**GANAB, Glucosidase II alpha subunit, Felis catus**

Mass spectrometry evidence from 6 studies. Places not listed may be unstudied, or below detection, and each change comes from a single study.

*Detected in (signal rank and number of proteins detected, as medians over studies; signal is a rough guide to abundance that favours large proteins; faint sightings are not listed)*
oocytes | #130 of 3200 (1 study)
renal cortex | #300 of 2600 (1 study)
renal medulla | #300 of 2400 (1 study)
connective tissue | #950 of 1800 (1 study)
blood serum | #900 of 1600 (1 study)
brain | #860 of 1300 (1 study)

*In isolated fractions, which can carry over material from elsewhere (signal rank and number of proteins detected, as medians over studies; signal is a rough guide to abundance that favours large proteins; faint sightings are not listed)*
kidney, amyloid fibril extract | #78 of 390 (1 study)